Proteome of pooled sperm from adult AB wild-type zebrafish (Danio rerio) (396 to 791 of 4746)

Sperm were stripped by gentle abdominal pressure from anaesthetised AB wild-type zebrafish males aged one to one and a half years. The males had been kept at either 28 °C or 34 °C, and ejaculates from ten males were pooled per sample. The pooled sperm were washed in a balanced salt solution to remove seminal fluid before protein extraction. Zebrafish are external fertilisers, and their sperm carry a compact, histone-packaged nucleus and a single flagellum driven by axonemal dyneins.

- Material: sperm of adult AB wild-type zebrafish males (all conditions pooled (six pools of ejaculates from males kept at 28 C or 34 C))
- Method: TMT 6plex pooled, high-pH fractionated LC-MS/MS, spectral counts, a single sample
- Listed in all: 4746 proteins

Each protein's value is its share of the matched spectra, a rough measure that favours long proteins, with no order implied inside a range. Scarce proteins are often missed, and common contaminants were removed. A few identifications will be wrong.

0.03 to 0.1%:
- Alpha-2-macroglobulin-like isoform X2 (a2ml) [A0A8M1PVD2]
- 4-aminobutyrate aminotransferase, mitochondrial (abat) [I3IRW7]
- Acyl-CoA dehydrogenase family, member 8 (acad8) [Q7ZYY0]
- Very long-chain specific acyl-CoA dehydrogenase, mitochondrial (acadvl) [Q7T2C2]
- Cytoplasmic aconitate hydratase (aco1) [F1QM42]
- long-chain-fatty-acid--CoA ligase (acsl3b) [B0S5C4]
- Alpha-actinin-1 (actn1) [A0A8M2B3U1]
- Actin-related protein 2-A (actr2a) [Q7SXW6]
- S-(hydroxymethyl)glutathione dehydrogenase (adh5) [Q6NXA6]
- AFG3-like AAA ATPase 2 (afg3l2) [A9JRG9]
- Antifreeze protein type IV (afp4) [Q4L216]
- Glycogen debranching enzyme (agla) [A0A8M2BAR0]
- Adenosylhomocysteinase (ahcyl2b) [Q6PC06]
- Adenylate kinase 7 (ak7a) [A0A8M1NTC8]
- Adenylate kinase 7 (ak7b) [F1QF80]
- Adenylate kinase 8 (ak8) [Q502L7]
- Aldo-keto reductase family 1 member A1-B (akr1a1b) [Q568L5]
- Retinal dehydrogenase 2 (aldh1a2) [Q90XS8]
- Aldehyde dehydrogenase, mitochondrial (aldh2.1) [Q7SXU3]
- Succinate-semialdehyde dehydrogenase (aldh5a1) [A0A0R4IIB7]
- aldehyde dehydrogenase (NAD(+)) (aldh7a1) [Q803R9]
- Fructose-bisphosphate aldolase C-B (aldocb) [Q8JH70]
- AMP deaminase (ampd3b) [Q1LYD7]
- Annexin (anxa11a) [B8A4V2]
- Annexin (anxa11b) [Q804G3]
- Annexin (anxa1c) [Q804H0]
- AP complex subunit beta (ap1b1) [A0A8M3AZG4]
- Pentraxin family member (apcs) [A0A8M1Q134]
- Acylamino-acid-releasing enzyme (apeh) [A0A8M6Z7W7]
- Apolipoprotein Eb (apoeb) [O42364]
- Rho GDP dissociation inhibitor (GDI) gamma (arhgdig) [Q7SZQ6]
- Arp2/3 complex 34 kDa subunit (arpc2) [Q6P2T5]
- Argininosuccinate lyase (asl) [F1RA91]
- Ubiquitin-like modifier-activating enzyme ATG7 (atg7) [A0A8M9QHT7]
- Bifunctional purine biosynthesis protein ATIC (atic) [B3DKL0]
- Sodium/potassium-transporting ATPase subunit alpha (atp1a1a.1) [Q9DGL6]
- Sodium/potassium-transporting ATPase subunit beta (atp1b1a) [Q6NYH5]
- ATPase plasma membrane Ca2+ transporting 4 (atp2b4) [Q05AP2]
- ATP synthase subunit gamma (atp5f1c) [A0A8M1P526]
- H(+)-transporting two-sector ATPase (atp6v1aa) [Q7SY46]
- Vacuolar proton pump subunit B (atp6v1ba) [Q8QHA7]
- AU RNA-binding protein/enoyl-CoA hydratase (auh) [F1RDX1]
- Flavin reductase (NADPH) (blvrb) [Q6DGA0]
- 3'(2'),5'-bisphosphate nucleotidase 1 (bpnt1) [A0A0R4IHR0]
- Complement C4-B isoform X1 (c4) [F1Q4X5]
- Complement component C6 isoform X1 (c6) [A0A8M2B846]
- Complement component C7 isoform X1 (c7a) [A0A8N7UT40]
- Calcium-binding protein 39-like (cab39l) [Q5U373]
- CAD protein isoform X1 (cad) [A0A8M3AL15]
- Calreticulin (calr3b) [A0A0R4IL29]
- Calumenin-A (calua) [Q6IQP3]
- Calpain-2 catalytic subunit (capn2a) [Q5BLH5]
- Calpain-9 (capn9) [Q6DG44]
- Calpain small subunit 1 (capns1a) [Q1LYC9]
- Calpain, small subunit 1 b (capns1b) [A7MBX1]
- F-actin-capping protein subunit beta (capzb) [A0A8M3AUB3]
- Calpastatin (cast) [A0A8M2B865]
- carbonyl reductase (NADPH) (cbr1) [Q7SYD0]
- carbonyl reductase (NADPH) (cbr1l) [Q9DF44]
- Coiled-coil domain-containing protein 146 isoform X1 (ccdc146) [A0A8M2BC56]
- Coiled-coil domain-containing protein 180 isoform X1 (ccdc180) [A0A8M1RNE9]
- Dynein regulatory complex subunit 2 (ccdc65) [Q6DHI2]
- Cell division control protein 42 homolog (cdc42) [Q52WY2]
- Centrosomal protein of 120 kDa (cep120) [A0A8M6Z7P2]
- Centrosomal protein of 128 kDa (cep128) [A4QNW2]
- Centrosomal protein of 135 kDa (cep135) [Q5RG45]
- Protein Flattop (cfap126) [Q0P4F6]
- Cilia- and flagella-associated protein 20 (cfap20) [Q6PBJ2]
- Cilia- and flagella-associated protein 206 (cfap206) [A2RV06]
- Cilia- and flagella-associated protein 251 (cfap251) [A0A2R8RY46]
- Protein CFAP276 (cfap276) [A8Y5T1]
- Cilia- and flagella-associated protein 46 (cfap46) [A0A8M9QAH0]
- Cilia- and flagella-associated protein 74 isoform X1 (cfap74) [A0A8M1RR62]
- Cilia- and flagella-associated protein 91 (cfap91) [F1Q5Z7]
- Complement factor B (cfb) [F1R886]
- Complement factor H (cfh) [E2FHP4]
- Complement factor I (cfi) [A0A8M6YYY8]
- Cofilin-1 (cfl1) [Q6TH32]
- CBY1-interacting BAR domain-containing protein 1 (cibar1) [Q1LU86]
- Creatine kinase U-type, mitochondrial (ckmt1) [Q7ZUN7]
- CLIP-associating protein 2 (clasp2) [Q6NYW6]
- Calaxin (clxn) [Q1LWZ0]
- UMP-CMP kinase (cmpk) [Q7ZWE9]
- CCR4-NOT transcription complex subunit 1 (cnot1) [A1A5H6]
- 2',3'-cyclic-nucleotide 3'-phosphodiesterase (cnp) [A0A8M3B0U8]
- Protein canopy-1 (cnpy1) [Q2L6L1]
- Centriolin isoform X1 (cntrl) [A0A8M3ASW8]
- Coatomer subunit alpha (copa) [Q6DRK5]
- Coatomer subunit beta (copb1) [Q66HV4]
- Coatomer subunit beta' (copb2) [Q6JWU7]
- COP9 signalosome complex subunit 2 (cops2) [Q6IQT4]
- COP9 signalosome complex subunit 3 (cops3) [Q6P2U9]
- Coronin (coro1a) [Q7SX58]
- Cytochrome c oxidase subunit (cox6b2) [Q7SXM1]
- Deoxyribodipyrimidine photo-lyase (cpdp) [A0A8M2BFQ9]
- Copine-1 isoform X1 (cpne1) [A0A8M2BH47]
- Carnitine O-palmitoyltransferase 2, mitochondrial (cpt2) [Q5U3U3]
- Casein kinase 2 alpha 1 (csnk2a1) [Q803N7]
- Catenin alpha-1 (ctnna1) [Q9PVF8]
- CTP synthase 1 (ctps1) [Q6PEI7]
- Cullin-2 (cul2) [A0A8M9P612]
- Cytochrome b5 domain-containing protein 1 (cyb5d1) [Q567I9]
- Cytochrome c-1 (cyc1) [Q3B7R0]
- Cytoplasmic FMR1-interacting protein 1 homolog (cyfip1) [Q90YM8]
- Cytochrome P450, family 8, subfamily B, polypeptide 3 (cyp8b1.3) [A0A2R8QC82]
- Aspartate--tRNA ligase, cytoplasmic (dars1) [A0AUR8]
- DNA damage-binding protein 1 (ddb1) [Q6PGT6]
- DDHD domain-containing 1b (ddhd1b) [Q5VSC8]
- RNA helicase (ddx19a) [B3DFU8]
- Trans-1,2-dihydrobenzene-1,2-diol dehydrogenase (dhdh) [Q642M9]
- Dehydrogenase/reductase (SDR family) member 9 (dhrs9) [Q6PBR3]
- Protein diaphanous homolog 2 isoform X1 (diaph2) [A0A8M9PZW8]
- Deleted in lung and esophageal cancer protein 1 isoform X1 (dlec1) [A0A8N7UUL3]
- Dihydrolipoyllysine-residue succinyltransferase component of 2-oxoglutarate dehydrogenase complex, mitochondrial (dlst) [Q7ZVL3]
- WD repeat-containing protein 63 (dnai3) [A0A8M6YVX9]
- Dynein axonemal intermediate chain 4 (dnai4) [F1QHZ6]
- DnaJ (Hsp40) homolog, subfamily A, member 2 (dnaja2a) [Q7ZUP5]
- Dynein axonemal light chain 1 (dnal1) [Q6DHB1]
- dynamin GTPase (dnm2b) [Q6P122]
- Dynein regulatory complex protein 1 (drc1) [F1QRC1]
- Dynein regulatory complex subunit 3 (drc3) [A0A8M9PQV4]
- Desmoplakin-B (dspb) [A0A8M9PQ61]
- Nuclear pore complex protein Nup93 (dye) [Q7ZU29]
- Dynein light chain roadblock (dynlrb1) [Q7ZUX8]
- Dynein light chain roadblock (dynlrb2) [A0A8M1P1P5]
- Cilium assembly protein DZIP1L (dzip1l) [Q32PN7]
- Enoyl-CoA hydratase domain-containing protein 2, mitochondrial (echdc2) [Q6NWF7]
- Enoyl-CoA delta isomerase 1, mitochondrial (eci1) [A0A8M1P1C1]
- Ecm29 proteasome adaptor and scaffold (ecpas) [B8A5L1]
- Elongation factor 1-delta (eef1db) [A0A8M2B7W1]
- EF-hand domain family, member D2 (efhd2) [Q1LVD7]
- 116 kDa U5 small nuclear ribonucleoprotein component (eftud2) [A8WFS1]
- Eukaryotic translation initiation factor 3 subunit C (eif3c) [Q6PFQ2]
- Eukaryotic translation initiation factor 4 gamma 3 isoform X1 (eif4g3a) [A0A8M3BDQ6]
- Enkurin (enkur) [F1Q677]
- Enolase 4 (eno4) [Q08BC6]
- Epiplakin 1 (eppk1) [I3ISA6]
- Bifunctional glutamate/proline--tRNA ligase isoform X1 (eprs1) [A0A8M3ARK1]
- Endoplasmic reticulum protein 44 (erp44) [Q6P3G9]
- S-formylglutathione hydrolase (esd) [Q567K2]
- Envoplakin (evplb) [A0A8M1QHN7]
- Exocyst complex component 2 (exoc2) [Q6PGY8]
- Exocyst complex component Sec8 (exoc4) [Q5TYY2]
- Fatty-acid amide hydrolase 2-A (faah2a) [Q6DH69]
- FAS-associated factor 2 (faf2) [B3DID0]
- phenylalanine--tRNA ligase (farsb) [Q5RKM6]
- Myosin light chain alkali, smooth-muscle isoform isoform X4 (fb02e09) [A0A8M6Z3P2]
- Actinoporin-like protein (fk35b11) [E7FCZ2]
- peptidylprolyl isomerase (fkbp1aa) [Q6PBJ8]
- peptidylprolyl isomerase (fkbp2) [A9JSW0]
- Flotillin-2a (flot2a) [Q98TZ8]
- Fibronectin (fn1b) [A2CEW3]
- Glucosidase, alpha (ganabb) [F1Q6Z9]
- Glycine--tRNA ligase (gars1) [A0A8M6YVR9]
- Vitamin D-binding protein (gc) [A0A0R4ITN2]
- GDP-L-fucose synthase (gfus.2) [Q6DC41]
- Lactoylglutathione lyase (glo1) [Q6P696]
- Glyoxalase domain containing 4 (glod4) [Q66I87]
- Glutamate dehydrogenase 1, mitochondrial (glud1a) [Q6NZ29]
- Small ribosomal subunit protein RACK1 (gnb2l1) [O42248]
- Glycerol-3-phosphate dehydrogenase (gpd1c) [Q7T3H5]
- COP9 signalosome complex subunit 1 isoform X1 (gps1) [A0A8M9Q1J0]
- Glutathione peroxidase (gpx4b) [A0A8M1N743]
- Glyoxylate reductase/hydroxypyruvate reductase (grhpra) [Q504F9]
- Eukaryotic peptide chain release factor GTP-binding subunit (gspt1l) [Q7T358]
- H1 histone family, member X (h1-10) [Q802U8]
- Histidine--tRNA ligase (hars) [E9QI36]
- Hemoglobin, alpha adult 2 (hbaa2) [Q6ZM13]
- Host cell factor C1a (hcfc1a) [A0A8M3AXL2]
- Lymphoid-specific helicase (hells) [Q3BDS6]
- beta-N-acetylhexosaminidase (hexd) [F1R118]
- High mobility group protein B2 (hmgb2a) [Q32PT3]
- Heterochromatin protein 1-binding protein 3 (hp1bp3) [A0A8M2BGP7]
- Hypoxanthine phosphoribosyltransferase (hprt1) [Q7ZV49]
- Hemopexin (hpxb) [A0A8M2BKS1]
- Heat shock cognate 70 (hsc70) [Q6PGX4]
- Hypoxia up-regulated protein 1 (hyou1) [Q7ZUW2]
- Uncharacterized protein LOC767682 (id:ibd2015) [Q08CQ0]
- Isocitrate dehydrogenase (idh1) [Q802Y2]
- Isocitrate dehydrogenase (idh3a) [Q6NV33]
- Interleukin enhancer-binding factor 3 homolog (ilf3) [Q6NXA4]
- MICOS complex subunit MIC60 (immt) [Q6PFS4]
- Importin-4 (ipo4) [F1QIP3]
- Importin-7 (ipo7) [Q6NYN3]
- Dynein regulatory complex protein 10 (iqcd) [A0A8M9Q9C0]
- IQ motif-containing GTPase-activating protein 2 (iqgap2) [A2CE93]
- IQ and ubiquitin-like domain-containing protein isoform X1 (iqub) [A0A0R4IJP6]
- Isochorismatase domain-containing protein 2 (isoc2) [A0JME6]
- Integrin beta (itgb4) [A0A8M2BEB1]
- Isovaleryl-CoA dehydrogenase, mitochondrial (ivd) [Q7ZTH9]
- Junction plakoglobin a (jupa) [Q9PVF7]
- Kinesin-like protein (kif9) [F1QYE9]
- Importin subunit beta-1 (kpnb1) [A0A0R4IMZ8]
- leucine--tRNA ligase (lars1b) [A0A8N7T837]
- Plastin-2 (lcp1) [Q6P698]
- Protein leg1a (leg1a) [A5PF61]
- DNA ligase (lig1) [B0S533]
- Lamin A (lmna) [B3DKC5]
- Lamin B1 (lmnb1) [F1QHC4]
- Potassium/sodium hyperpolarization-activated cyclic nucleotide-gated channel 2-like (LOC100329795) [A0A8M6YYS5]
- Uncharacterized protein LOC100330916 isoform X2 (LOC100330916) [A0A8M9Q0M9]
- Coiled-coil domain-containing protein 106-like (LOC108180305) [A0A8M9PC56]
- Alpha-2-macroglobulin-like protein 1 isoform X1 (LOC569025) [A0A8N7T6S1]
- Leucine-rich PPR motif-containing protein, mitochondrial (lrpprc) [A0A8N1TT16]
- Leucine-rich repeat-containing protein 23 (lrrc23) [Q5XJM1]
- O-acetyl-ADP-ribose deacetylase MACROD2 isoform X1 (macrod2) [A0A8M6Z9J2]
- N6-Methyl-AMP deaminase (mapda) [Q4V9P6]
- Mitogen-activated protein kinase (mapk3) [Q7ZVK8]
- Methionine--tRNA ligase, cytoplasmic (mars1) [Q6TEM5]
- Methylcrotonoyl-CoA carboxylase subunit alpha, mitochondrial (mccc1) [A0A0R4IH35]
- Enoyl-[acyl-carrier-protein] reductase, mitochondrial (mecr) [Q6GQN8]
- Macrophage migration inhibitory factor (mif) [Q0ZBR7]
- DNA mismatch repair protein (msh2) [Q803R6]
- Moesin a (msna) [Q66I42]
- S-methyl-5'-thioadenosine phosphorylase (mtap) [Q7ZV22]
- 5-formyltetrahydrofolate cyclo-ligase (mthfs) [A0A0G2L0J2]
- Mitochondrial translational initiation factor 3 (mtif3) [A2BEV1]
- Major vault protein (mvp) [Q6P3L0]
- Interferon-induced GTP-binding protein MxA (mxa) [Q8JH68]
- Interferon-induced GTP-binding protein MxC (mxc) [Q6DKF0]
- Myosin-11 (myh11a) [A0A8M9QFE6]
- Myosin Ic, paralog b (myo1cb) [A0A2R8Q9G7]
- Unconventional myosin-VI (myo6a) [A0A8M9PH95]
- Nicotinamide phosphoribosyltransferase (nampt1) [E7F8T6]
- Sialic acid synthase (nansa) [Q6P0K4]
- Nucleosome assembly protein 1-like 1 isoform X1 (nap1l1) [A0A8M2BJ13]
- Nap1l4b protein (nap1l4b) [Q5U3U9]
- Alpha-soluble NSF attachment protein (napab) [Q7T2F5]
- NAD(P)H-hydrate epimerase (naxe) [Q6DHK1]
- N-myc downstream regulated gene 1 protein, ndrg1 (ndrg1a) [Q6A3P5]
- NADH dehydrogenase [ubiquinone] 1 alpha subcomplex subunit 10, mitochondrial (ndufa10) [Q6PBM0]
- NADH dehydrogenase (Ubiquinone) 1 alpha subcomplex 4, like (ndufa4a) [Q7ZTT8]
- NADH dehydrogenase [ubiquinone] 1 alpha subcomplex subunit 9, mitochondrial (ndufa9a) [F6NP87]
- NADH dehydrogenase [ubiquinone] iron-sulfur protein 2, mitochondrial (ndufs2) [F1Q4N4]
- NADH dehydrogenase [ubiquinone] flavoprotein 1, mitochondrial (ndufv1) [Q6AZA2]
- NADH dehydrogenase [ubiquinone] flavoprotein 2, mitochondrial (ndufv2) [Q6PBX8]
- cysteine desulfurase (nfs1) [Q1LYQ9]
- Protein NipSnap homolog 1 (nipsnap1) [F6NVH9]
- Protein NLRC3 (nlrc10) [A0A0A0MPM8]
- Nucleoside diphosphate kinase (nme2b.2) [Q7SXL4]
- Nucleoside diphosphate kinase homolog 5 (nme5) [Q6DGQ8]
- Aminopeptidase-like 1 (npepl1) [Q561T4]
- NPL4 homolog, ubiquitin recognition factor (nploc4) [Q7ZVI8]
- Nardilysin (nrd1a) [B0S6B9]
- Vesicle-fusing ATPase (nsfb) [F1QGG3]
- 5'-nucleotidase, cytosolic IB b (nt5c1bb) [F1QI68]
- Nuclear pore complex protein Nup133 (nup133) [F1QNV4]
- Nuclear pore complex protein Nup155 (nup155) [Q7ZW07]
- Nuclear pore complex protein Nup98-Nup96 (nup98) [E7F981]
- Outer dense fiber protein 2 (odf2a) [E7F186]
- UDP-N-acetylglucosamine--peptide N-acetylglucosaminyltransferase 110 kDa subunit (ogt.1) [A0A0R4IVJ0]
- Succinyl-CoA:3-ketoacid-coenzyme A transferase (oxct1a) [Q6AZB2]
- Parkin coregulated gene protein (pacrg) [Q5U3Q1]
- Protein kinase C and casein kinase substrate in neurons 2 (pacsin2) [A0A0R4IHF0]
- Protein kinase C and casein kinase substrate in neurons protein 3 isoform X1 (pacsin3) [A0A8M3B1H5]
- protein-arginine deiminase (padi2) [A0A8M2BJD0]
- Multifunctional protein ADE2 (paics) [Q7ZUN6]
- non-specific serine/threonine protein kinase (pak2a) [Q6DG42]
- Parkinson disease protein 7 homolog (park7) [Q5XJ36]
- Propionyl-CoA carboxylase alpha chain, mitochondrial (pcca) [Q6DGE2]
- Propionyl-CoA carboxylase beta chain, mitochondrial (pccb) [Q6NWC8]
- Pericentriolar material 1 protein isoform X1 (pcm1) [A0A8M9QAU8]
- Proliferating cell nuclear antigen (pcna) [Q9PTP1]
- Pyruvate dehydrogenase E1 component subunit alpha (pdha1a) [A0A0R4IT09]
- Serine/threonine-protein phosphatase PGAM5, mitochondrial (pgam5) [Q502L2]
- 6-phosphogluconate dehydrogenase, decarboxylating (pgd) [F1Q883]
- Phosphoglucomutase-1 (pgm1) [Q7SXW7]
- Prohibitin (phb2b) [F1R9C6]
- Phosphatidylinositol 4-phosphate 5-kinase type-1 alpha isoform X1 (pip5k1ab) [A0A8M9PD30]
- Phospholipase A-2-activating protein (plaa) [Q7SXM2]
- Phosphoinositide phospholipase C (plcd1a) [A7MD68]
- Phosphoinositide phospholipase C (plcd1b) [A0A8M2BAJ8]
- DNA polymerase (pold1) [Q2KNE0]
- Protein phosphatase 1G (ppm1g) [F1QJE5]
- Protein phosphatase 1 regulatory subunit 7 (ppp1r7) [Q32PL1]
- Serine/threonine-protein phosphatase (ppp2cab) [A0A8M9PI57]
- Serine/threonine-protein phosphatase (ppp5c) [F6NMN3]
- thioredoxin-dependent peroxiredoxin (prdx1) [A2AWE1]
- Thioredoxin-dependent peroxide reductase, mitochondrial (prdx3) [Q5BJB9]
- Peroxiredoxin-6 (prdx6) [Q6PBK9]
- Glucosidase 2 subunit beta (prkcsh) [A0A8M2BBI5]
- Proline dehydrogenase (prodhb) [A0A8M6Z0Q4]
- Trypsinogen 1b (prss59.2) [E7FBA9]
- Proteasome subunit alpha type (psma3) [Q4V918]
- Proteasome subunit alpha type (psma4) [Q7ZV77]
- Proteasome subunit alpha type (psma5) [Q6TGV6]
- Proteasome subunit alpha type (psma6b) [Q6DGY8]
- Proteasome subunit alpha type (psma8) [Q6P0I2]
- Proteasome subunit beta type-1 (psmb1) [Q6DRF3]
- Proteasome subunit beta (psmb4) [A8E7N8]
- Proteasome subunit beta (psmb5) [Q6IQD0]
- Proteasome subunit beta (psmb7) [A0A8M9PQK9]
- 26S proteasome non-ATPase regulatory subunit 4 (psmd4a) [Q6IQC6]
- 26S proteasome non-ATPase regulatory subunit 6 (psmd6) [Q7ZWE5]
- 26S proteasome non-ATPase regulatory subunit 8 (psmd8) [Q6IQH4]
- Proteasome activator complex subunit 1 (psme1) [Q9PTH5]
- Proteasome activator complex subunit 2 (psme2) [Q9PUC4]
- Proteasome activator complex subunit 4B (psme4b) [F1R2X6]
- Protein tyrosine phosphatase, non-receptor type 23, a (ptpn23a) [F1Q653]
- Alpha-1,4 glucan phosphorylase (pygmb) [E7EXT3]
- Ras-related protein Rab-10 (rab10) [Q6DGV5]
- Ras-related protein Rab-11A (rab11a) [Q5U3E1]
- Ras-related protein Rab-1A (rab1ba) [Q7ZUV5]
- RAB35, member RAS oncogene family (rab35b) [Q6DEJ0]
- small monomeric GTPase (rab5aa) [Q7ZUW5]
- RAB7, member RAS oncogene family (rab7a) [Q7T2C6]
- DNA repair protein RAD50 (rad50) [A0A8N7UW22]
- small monomeric GTPase (ralab) [Q5U3A3]
- RAN-binding protein 1 (ranbp1) [Q6NWK3]
- Arginine--tRNA ligase, cytoplasmic (rars1) [Q7ZVF4]
- Uncharacterized protein LOC406277 isoform X1 (rbm4.3) [A0A8M2BJM8]
- Rho-related GTP-binding protein RhoA-B (rhoab) [Q6DHM9]
- RIB43A domain with coiled-coils 2 (ribc2) [E7F099]
- Replication protein A 70 kDa DNA-binding subunit (rpa1) [Q6NY74]
- Large ribosomal subunit protein uL22 (rpl17) [Q7T1K0]
- Large ribosomal subunit protein uL23 (rpl23a) [Q6Q416]
- Large ribosomal subunit protein uL3 (rpl3) [Q6Q418]
- Large ribosomal subunit protein eL6 (rpl6) [Q567N5]
- 60S ribosomal protein L7a (rpl7a) [Q6PBZ1]
- Small ribosomal subunit protein uS5 (rps2) [Q6NWC3]
- DNA-(apurinic or apyrimidinic site) lyase (rps3) [Q7ZVD9]
- Small ribosomal subunit protein eS1 (rps3a) [Q6PBY1]
- Small ribosomal subunit protein eS4 (rps4x) [Q642H9]
- Small ribosomal subunit protein eS8 (rps8) [P62247]
- Small ribosomal subunit protein uS4 (rps9) [Q6P5M3]
- Radial spoke head 14 homolog (rsph14) [A0A8M1P3V2]
- RuvB-like 1 (ruvbl1) [Q8AWW7]
- Protein S100 (s100a10b) [Q7ZVA4]
- Phosphatidylinositol-3-phosphatase SAC1-A (sacm1la) [A4VCH0]
- NAD(+) hydrolase SARM1 (sarm1) [F1QWA8]
- Spliceosome associated factor 3, U4/U6 recycling protein (sart3) [B3DJT0]
- Saccharopine dehydrogenase-like oxidoreductase (sccpdha.1) [Q6DHB9]
- Scinderin (scin) [Q1LYK7]
- Serologically defined colon cancer antigen 8 homolog (Sdccag8) [B8JK76]
- Antithrombin (serpinc1) [Q8AYE3]
- Sex hormone-binding globulin (shbg) [Q64HD0]
- Uncharacterized protein si:ch211-141o9.10 isoform X2 (si:ch211-141o9.10) [A0A8M3B7H0]
- Si:ch211-198o12.4 (si:ch211-198o12.4) [A4FVG3]
- Ankyrin repeat domain-containing protein 26 isoform X1 (si:ch211-272n13.3) [A0A8M9PYM5]
- Si:ch211-288g17.4 (si:ch211-288g17.4) [F6NMD4]
- Si:ch211-91p5.3 (si:ch211-91p5.3) [E7F0Y9]
- Differentially expressed in FDCP 6 homolog (si:ch73-111k22.3) [A0A8M1PV46]
- Si:ch73-173p19.1 (si:ch73-173p19.1) [E7FGB9]
- Cilia- and flagella-associated protein 54 isoform X1 (si:dkey-202b22.6) [A0A8M9Q6B6]
- Centrosome-associated protein CEP250 isoform X1 (si:dkey-230p4.1) [F1R371]
- Histone H1-like (si:dkey-261m9.12) [E7F5A4]
- Mitochondrial 2-oxoglutarate/malate carrier protein (slc25a11) [Q6IQ89]
- Sorting nexin 1 (snx1a) [F1Q9I7]
- Sperm acrosome-associated protein 9 (spaca9) [Q0P3W8]
- Sperm-associated antigen 16 protein (spag16) [A0A8M1RJN5]
- Spectrin beta chain (sptbn2) [F1QXB0]
- Serine/arginine-rich splicing factor 1B (srsf1b) [Q6NYA0]
- Hsc70-interacting protein (st13) [Q6NX98]
- Serine/threonine-protein kinase 31 (stk31) [A0A8M3B1N5]
- Activated RNA polymerase II transcriptional coactivator p15 (sub1a) [Q504B1]
- Activated RNA polymerase II transcriptional coactivator p15 (sub1b) [Q6DGP6]
- SUN domain-containing protein 1 (sun1b) [E7EZV6]
- FACT complex subunit (supt16h) [A5A4L9]
- Heterogeneous nuclear ribonucleoprotein Q (syncrip) [Q6NUZ3]
- Mitochondrial import receptor subunit TOM34 (tomm34) [Q6ZM24]
- Mitochondrial import receptor subunit TOM70 (tomm70a) [Q6PBY6]
- Triosephosphate isomerase A (tpi1a) [Q1MTI4]
- Tripeptidyl-peptidase 2 (tpp2) [R4GDQ0]
- Heat shock protein 75 kDa, mitochondrial (trap1) [A8WFV1]
- E3 ubiquitin-protein ligase TRIP12 (trip12) [F1RCR6]
- Pachytene checkpoint protein 2 homolog (trip13) [Q6PH52]
- Translin (tsn) [Q4V9N1]
- Tubulin beta chain (tubb2b) [A0A8M1N7Z8]
- Thioredoxin-like 1 (txnl1) [F6NTA0]
- thioredoxin-disulfide reductase (txnrd3) [A0A8M1PCD1]
- Ubiquitin-conjugating enzyme E2 L3 (ube2l3a) [Q6IQK2]
- UBX domain-containing protein 1 (ubxn1) [Q6NXA9]
- Ubiquitin carboxyl-terminal hydrolase (uchl5) [Q6NWL6]
- Ubiquitin fusion degradation 1-like (ufd1l) [Q6DRD5]
- UDP-glucose:glycoprotein glucosyltransferase 1 isoform X1 (uggt1) [A0A8M9QEQ5]
- Ubiquitin carboxyl-terminal hydrolase (usp14) [Q803B3]
- ubiquitinyl hydrolase 1 (usp34) [A0A8M3AKU3]
- Ubiquitin carboxyl-terminal hydrolase 4 (usp4) [E7EZD6]
- Vesicle-associated membrane protein-associated protein A (vapal) [Q6DGS7]
- Valine--tRNA ligase (vars1) [F1Q740]
- Synaptic vesicle membrane protein VAT-1 homolog (vat1) [Q8JFV8]
- Vacuolar protein sorting-associated protein VTA1 homolog isoform X1 (vta1) [A0A2R8RJY3]
- Zgc:92481 (vwa5a) [Q66HV5]
- von Willebrand factor A domain-containing protein 8 (vwa8) [B0R0T1]
- Serpin peptidase inhibitor (wu:fb68e04) [A0A8M1NHL5]
- Wu:fj29h11 (wu:fj29h11) [A0A0R4IS14]
- X-prolyl aminopeptidase (aminopeptidase P) 1, soluble (xpnpep1) [A0A286Y8E9]
- Tyrosine 3-monooxygenase/tryptophan 5-monooxygenase activation protein, beta polypeptide like isoform X1 (ywhabl) [Q6P102]
- 14-3-3 protein epsilon (ywhae2) [Q5CZQ1]
- 14-3-3 protein theta (ywhaqb) [Q803M8]
- Zinc finger FYVE domain-containing protein (zfyve16) [E7F6D8]
- Mitochondrial fission factor homolog A (zgc:110130) [Q503U3]

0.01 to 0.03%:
- Alcohol dehydrogenase 8a (adh8a) [Q6P0S5]
- Kinesin-like protein (kif5ba) [A0A8M2BJ79]
- Nucleoporin p54 isoform X1 (nup54) [A0A8M9PCH0]
- Protein disulfide-isomerase (pdia8) [Q6DEI4]